A0A096LP75 (Protein LOC102723897) in Homo sapiens

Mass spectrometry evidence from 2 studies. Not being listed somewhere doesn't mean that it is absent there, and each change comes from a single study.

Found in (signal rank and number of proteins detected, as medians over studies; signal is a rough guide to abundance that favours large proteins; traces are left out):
• kidney tubular epithelial cells	#2900 of 9200 (1 study)
• osteoblasts	#4200 of 7100 (1 study)
• bone marrow mesenchymal stem cells	#4500 of 7100 (1 study)
• giant cell tumor of bone cells	#4500 of 7000 (1 study)